Mmgt1 ER membrane protein complex subunit 5, Mus musculus

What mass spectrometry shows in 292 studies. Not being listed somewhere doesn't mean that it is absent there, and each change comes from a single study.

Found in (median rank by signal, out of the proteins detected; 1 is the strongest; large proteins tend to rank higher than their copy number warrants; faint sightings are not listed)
small cell lung cancer cells — no. 910 of 5700 (1 study)
liver-recruited macrophages — no. 850 of 4600 (1 study)
hippocampal CA pyramidal cell layer — no. 830 of 3800 (1 study)
dentate gyrus granule cell layer — no. 930 of 3700 (1 study)
hippocampal neurons — no. 1400 of 8000 (1 study)
astrocytes — no. 1600 of 6800 (2 studies, 1300 to 1900)
cancer-associated fibroblasts — no. 1500 of 5500 (1 study)
tibialis anterior muscle — no. 940 of 1900 (1 study)
Paneth cells (Mus musculus with Salmonella enterica) — no. 1500 of 4600 (1 study)
immortalized bone marrow-derived macrophages — no. 1700 of 5700 (2 studies, 1400 to 2000)
epididymal white adipose tissue — no. 1700 of 6200 (3 studies, 610 to 3000)
alveolar macrophages — no. 1400 of 4000 (1 study)
cultured microglia — no. 1900 of 7000 (1 study)
C2C12 myotubes — no. 1400 of 3800 (3 studies, 270 to 2100)
Paneth cells — no. 1600 of 4600 (1 study)
hepatocytes — no. 1900 of 6600 (3 studies, 1700 to 4700)
pancreas — no. 2000 of 7400 (2 studies, 1600 to 2400)
bone marrow inflammatory monocytes — no. 1900 of 6700 (1 study)
J774A.1 cells — no. 1800 of 5900 (1 study)
LM3 cells — no. 1900 of 5800 (1 study)
CGR8 cells — no. 1900 of 6000 (1 study)
embryonic cerebral cortex — no. 2000 of 6200 (2 studies, 1100 to 2800)
gonadal adipose tissue — no. 2100 of 6400 (1 study)
cortical neurons — no. 2100 of 6500 (4 studies, 1400 to 3300)
embryonic fibroblasts — no. 2100 of 6400 (15 studies, middle half 1200 to 2700)
GT1-7 cells — no. 1600 of 3700 (1 study)
glomerulus — no. 2300 of 7400 (2 studies, 2100 to 2400)
intestinal epithelial cells — no. 2300 of 7300 (1 study)
Purkinje cells — no. 1400 of 2600 (1 study)
cerebellum — no. 2100 of 6000 (7 studies, 1500 to 4100)
BMA3.1A7 cells — no. 2000 of 5500 (1 study)
quadriceps muscle — no. 1700 of 4200 (2 studies, 1300 to 2200)
gonadal white adipocytes — no. 2400 of 7600 (1 study)
splenic red pulp macrophages — no. 2200 of 6400 (1 study)
spinal cord stem cell cultures — no. 2400 of 7700 (1 study)
brain endothelial cells — no. 1900 of 4900 (4 studies, 1900 to 2200)
late 2-cell embryo — no. 2000 of 5200 (2 studies, 1600 to 2400)
late 1-cell embryo — no. 2100 of 5200 (2 studies, 1600 to 2500)
adipose tissue — no. 2300 of 6500 (1 study)
Hepa 1-6 cells — no. 2500 of 7800 (1 study)
spinal cord macrophages — no. 2600 of 8400 (1 study)
cortical astrocytes — no. 2400 of 6500 (1 study)
RAW264.7 cells — no. 2300 of 5700 (2 studies, 1900 to 2600)
subcutaneous white adipose tissue — no. 2400 of 6100 (3 studies, 2100 to 3600)
brown adipose tissue — no. 2400 of 6000 (5 studies, 1200 to 2900)
fetal liver HSPCs — no. 1900 of 3800 (1 study)
MII oocytes — no. 2300 of 5200 (2 studies, 1900 to 2700)
N9 microglia — no. 2500 of 6300 (1 study)
neural stem cells — no. 2500 of 6500 (2 studies, 2100 to 3000)
primary myoblasts — no. 2200 of 5000 (2 studies, 2100 to 2400)
Neuro-2a cells — no. 2600 of 6900 (3 studies, 610 to 3200)
microglia — no. 2500 of 6300 (7 studies, 1600 to 3100)
NSC-34 cells — no. 2500 of 6300 (1 study)
IMG microglial cells — no. 2800 of 7700 (2 studies, 2400 to 3300)
heart infarct border zone — no. 1700 of 2900 (1 study)
circle of Willis — no. 2100 of 4000 (1 study)
osteoclasts — no. 1900 of 3400 (1 study)
visceral adipose tissue — no. 3100 of 8700 (1 study)
peritoneal macrophages — no. 2800 of 6800 (1 study)
Pfa1 embryonic fibroblasts — no. 1800 of 2800 (1 study)
gastrocnemius muscle — no. 2100 of 3800 (4 studies, 1000 to 2300)
kidney tubules — no. 2600 of 6100 (2 studies, 2500 to 2800)
cerebral cortex — no. 2800 of 7000 (3 studies, 2300 to 3400)
prostate — no. 1900 of 3100 (2 studies, 1800 to 2000)
CLU177 cells — no. 2200 of 4100 (1 study)
mIMCD-3 cells — no. 2300 of 4700 (1 study)
pancreatic cancer organoids — no. 2500 of 5100 (1 study)
stomach — no. 3000 of 7700 (3 studies, 2700 to 5600)
soleus muscle — no. 2400 of 5000 (3 studies, 2100 to 2700)
dorsal root ganglion — no. 3300 of 8800 (2 studies, 2700 to 3900)
cardiomyocytes — no. 2700 of 5800 (2 studies)
RAW264.7 cells (Mus musculus with Streptococcus suis) — no. 1900 of 2800 (1 study)
colon (Mus musculus with Citrobacter rodentium) — no. 2500 of 4700 (1 study)
muscle-tendon junction — no. 2100 of 3400 (1 study)
subcutaneous adipose tissue — no. 3400 of 8700 (1 study)
CD4+ T cells — no. 3000 of 6700 (4 studies, 2600 to 4300)
skeletal muscle — no. 2100 of 3300 (5 studies, 1300 to 2500)
cultured hippocampal neurons — no. 2500 of 4400 (1 study)
heart — no. 2600 of 4900 (10 studies, middle half 1600 to 3100)
bone marrow-derived macrophages — no. 3000 of 6200 (5 studies, 1700 to 4100)
T cells — no. 3300 of 7400 (1 study)
primary neurons — no. 3600 of 9200 (1 study)
cortical cultures — no. 2500 of 4200 (1 study)
B16 cells — no. 2900 of 5600 (1 study)
cecum — no. 2500 of 4200 (1 study)
cortical cultures (Mus musculus with Human alphaherpesvirus 1) — no. 2500 of 4100 (1 study)
lung fibroblasts — no. 3300 of 7100 (1 study)
striatum — no. 3100 of 6500 (3 studies, 2400 to 5100)
tendon — no. 2400 of 3600 (1 study)
calvarial osteoblasts — no. 2700 of 4800 (1 study)
retina — no. 2700 of 4800 (3 studies, 2400 to 3400)
proximal colon — no. 3100 of 5900 (1 study)
liver — no. 3000 of 5700 (40 studies, middle half 2300 to 3500)
spermatocytes — no. 3300 of 7000 (1 study)
primary hepatocytes — no. 2800 of 4900 (2 studies, 2300 to 3300)
pluripotent stem cells — no. 3300 of 7000 (1 study)
Y1 cells — no. 2400 of 3400 (1 study)
hippocampus — no. 3300 of 6600 (12 studies, middle half 2800 to 4200)
cortico-hippocampal neurons — no. 2500 of 3800 (1 study)
pancreatic islets — no. 3800 of 8400 (3 studies, 3100 to 5500)
immortalized macrophages — no. 2900 of 4900 (1 study)
pancreatic epithelial cells — no. 3000 of 5400 (1 study)
MH22a cells — no. 3300 of 6300 (1 study)
left atrium — no. 3000 of 5300 (2 studies, 2600 to 3400)
lung neutrophils — no. 2700 of 4200 (1 study)
lung — no. 3600 of 7400 (6 studies, 2600 to 5400)
NIH-3T3 cells — no. 3100 of 5300 (4 studies, 2400 to 4100)
macrophages — no. 3100 of 5500 (2 studies, 2800 to 3500)
thoracic aorta — no. 3800 of 7900 (1 study)
intestine — no. 3800 of 7800 (2 studies, 3500 to 4000)
intestinal organoids — no. 3100 of 5300 (2 studies, 2500 to 3800)
CD8+ T cells — no. 3600 of 6900 (6 studies, 2000 to 4600)
kidney — no. 3500 of 6800 (9 studies, middle half 2800 to 4300)
BV-2 cells — no. 3400 of 6200 (3 studies, 1400 to 3600)
right ventricle — no. 3100 of 5000 (2 studies, 3000 to 3200)
large intestine — no. 3700 of 7300 (1 study)
corpus callosum — no. 3100 of 5100 (2 studies, 2500 to 3800)
distal colon — no. 3400 of 6000 (1 study)
pericytes — no. 3100 of 5000 (1 study)
sciatic nerve — no. 3600 of 6800 (2 studies, 3200 to 4100)
hepatoma cells — no. 4100 of 8600 (1 study)
LLC cells — no. 3300 of 5500 (1 study)
cardiac outflow tract — no. 3600 of 6200 (1 study)
retinal progenitor cells — no. 3200 of 4700 (1 study)
gastric epithelial cells — no. 3000 of 4400 (1 study)
small intestine — no. 3600 of 6000 (2 studies, 2400 to 4800)
embryonic stem cells — no. 3700 of 6400 (4 studies, 990 to 5300)
ileum — no. 3600 of 6100 (1 study)
brain — no. 3800 of 6700 (14 studies, middle half 2600 to 4100)
colon epithelial cells — no. 3500 of 5800 (2 studies, 2500 to 4600)
forebrain — no. 4100 of 7600 (1 study)
left ventricle — no. 3300 of 4900 (3 studies, 3200 to 3300)
Th17 cells — no. 3700 of 6000 (1 study)
anterior presomitic mesoderm — no. 4100 of 7500 (1 study)
colon — no. 3700 of 6100 (4 studies, 2200 to 6300)
mast cells — no. 3900 of 6600 (1 study)
posterior presomitic mesoderm — no. 4100 of 7400 (1 study)
blood myeloid cells — no. 3800 of 6000 (1 study)
round spermatids — no. 4100 of 7000 (1 study)
somites — no. 4300 of 7500 (1 study)
B cells — no. 4000 of 6000 (1 study)
head — no. 3900 of 5800 (1 study)
glomeruli — no. 5100 of 9700 (1 study)
blood progenitor cells — no. 4700 of 8300 (1 study)
fibroblasts — no. 4700 of 7900 (1 study)
thalamus — no. 5000 of 8800 (1 study)
MIN6 cells — no. 4900 of 8300 (1 study)
ovary — no. 4800 of 7900 (1 study)
testis — no. 4800 of 7800 (2 studies, 4400 to 5200)
kidney glomerulus — no. 5200 of 8800 (1 study)
hypothalamus — no. 4400 of 6300 (3 studies, 1300 to 4600)
hippocampal graft (Homo sapiens with Mus musculus) — no. 4900 of 7600 (1 study)
bone marrow — no. 4900 of 7600 (2 studies, 4100 to 5700)
spermatogonia — no. 4800 of 7300 (1 study)
thymus — no. 5100 of 7900 (2 studies, 4700 to 5400)
spleen — no. 5300 of 7800 (4 studies, 4100 to 5600)

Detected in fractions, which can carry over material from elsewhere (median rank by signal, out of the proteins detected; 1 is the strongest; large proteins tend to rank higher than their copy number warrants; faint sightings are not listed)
B16-F10 cells, protein aggregates — no. 160 of 1400 (1 study)
kidney, nuclear extract — no. 690 of 7200 (1 study)
liver, nuclear extract — no. 790 of 6500 (1 study)
GT1-7 cells, light organelle pellet — no. 790 of 3500 (1 study)
lung, nuclear extract — no. 1300 of 7400 (1 study)
pluripotent stem cells, chromatin — no. 1200 of 5600 (1 study)
GT1-7 cells, mitochondria — no. 1000 of 3400 (1 study)
embryonic stem cells, nucleus — no. 1500 of 6700 (1 study)
cortical neuron soma, soma — no. 1600 of 5800 (1 study)
mesothelial cells, membranes — no. 1700 of 6000 (1 study)
small intestinal epithelial cells, membranes — no. 1800 of 6400 (1 study)
bone marrow, membranes — no. 2600 of 8900 (1 study)

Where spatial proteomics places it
endoplasmic reticulum and golgi apparatus — E14TG2a cells

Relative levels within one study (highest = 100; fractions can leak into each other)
late 1-cell embryo 100, late 2-cell embryo 96, MII oocytes 86, morula 60, down to blastocyst 7
gonadal adipose tissue 100, small intestine 90, subcutaneous white adipose tissue 85, stomach 75, down to bone marrow 35
fractions of neural stem cells: nucleus 100, whole 71, cytosol 17
fractions of 4T1 cells: blebbisomes 100, 2800 g pellet 58, motile vesicles 26, large extracellular vesicles 17

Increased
primary B cells from mouse lymph nodes; activated vs naive: 1.5-fold (n=3)
B cells purified from lymph nodes of adult C57BL/6 mice; anti-CD40 (40 h) vs naive: 2.3-fold (n=3)
B cells purified from lymph nodes of adult C57BL/6 mice; anti-CD40 + IL-4 (40 h) vs naive: 1.9-fold (n=3)
B cells purified from lymph nodes of adult C57BL/6 mice; anti-IgM (40 h) vs naive: 2.5-fold (n=3)
B cells purified from lymph nodes of adult C57BL/6 mice; anti-IgM + anti-CD40 (40 h) vs naive: 2.3-fold (n=3); this study has 2 more such comparisons
primary CD4+ T cells from mice transduced with an empty vector; CD3/CD28 activation for 24 h vs non-stimulated, empty vector: 2-fold (n=4)
primary CD4+ T cells from mice transduced with an empty vector; CD3/CD28 activation for 48 h vs non-stimulated, empty vector: 2.9-fold (n=4)
CD8+ T cells from wild-type mice; CD3/CD28 stimulation for 48 h vs not stimulated, Foxk1 knockout: 1.7-fold (n=4)
mouse embryonic stem cell-derived gastruloids; 48 h vs 0 h: 1.9-fold (n=3)
mouse embryonic stem cell-derived gastruloids; 72 h vs 0 h: 1.9-fold (n=3)
mouse embryonic stem cell-derived gastruloids; 120 h vs 0 h: 1.9-fold (n=3)
mouse embryonic stem cell-derived gastruloids; 96 h vs 0 h: 1.6-fold (n=3)
mitochondria isolated from liver of adult C3H/HeJ mice; DEN-induced tumor vs saline-treated liver: 5.2-fold (n=8)
liver of adult male C57BL/6J mice; high-fat diet vs normal chow diet: 1.7-fold (n=2)
livers of adult female mice after 24 h fasting; hepatocyte Tsc1 knockout vs wild type: 1.4-fold (n=4)
livers of adult female mice after 24 h fasting; hepatocyte Tsc1 knockout with RagA GTP vs wild type: 1.4-fold (n=4)
mouse NIH-3T3 fibroblasts; valinomycin vs vehicle: 5.8-fold (n=3)
sciatic nerve of 4-week-old male mice; spared nerve injury vs sham surgery, 7 days after: 2.1-fold (n=6)
back skin of adult mice; zileuton vs vehicle gel, both with imiquimod: 1.5-fold (n=6)
sorted male germ cells from mouse testis; zygotene vs leptotene spermatocytes: 1.9-fold (n=3)
subcutaneous white adipose tissue of male C57BL/6J mice; cold (5 °C) vs thermoneutral (30 °C), 3 weeks: 1.7-fold (n=5)

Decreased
brown adipose tissue of mice; Emc3 knockout vs floxed control: 2.5-fold (n=3)
immortalized mouse embryonic fibroblasts; Lonp1 siRNA knockdown (48 h) vs non-targeting siRNA: quantified only in control (n=3)
immortalized mouse embryonic fibroblasts; Clpp knockout plus Lonp1 knockdown vs control: quantified only in control (n=3)
epididymal visceral white adipose tissue of mice; 8 weeks high-fat diet vs 8 weeks regular chow: 2.2-fold (n=5)
epididymal visceral white adipose tissue of mice; 4 weeks high-fat diet then 4 weeks chow vs 8 weeks regular chow: 2.4-fold (n=5)
SILAC heavy-labelled mouse MIN6 insulinoma cells; lean-mouse adipocyte EVs (SEC) vs vehicle: 2.6-fold (n=4)
SILAC heavy-labelled mouse MIN6 insulinoma cells; lean-mouse adipocyte EVs (ultracentrifugation) vs vehicle: 1.8-fold (n=4)
sciatic nerve of C57BL/6J mice; 14-week-old vs 4-week-old females: 1.7-fold (n=3)

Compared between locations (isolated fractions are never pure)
Mus musculus; brain capillary fraction vs whole brain lysate: 1.6-fold higher (n=4)
Mus musculus; isolated brain endothelial cells vs full brain tissue: 2.1-fold higher (n=4)
Mus musculus nuclear extract; lung vs liver, ZT7: 2.6-fold lower (n=3)
Mus musculus nuclear extract; lung vs liver, ZT10: 1.8-fold lower (n=3)
mouse neural stem cells; nucleus vs cytosol: 5.8-fold higher (n=4)

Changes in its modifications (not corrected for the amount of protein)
S120 phosphorylation (Q8K273): ULK1/ULK2 double knockout mouse embryonic fibroblasts; human ULK1 re-expression vs vector control, both starved in HBSS: 4.7-fold higher (n=5)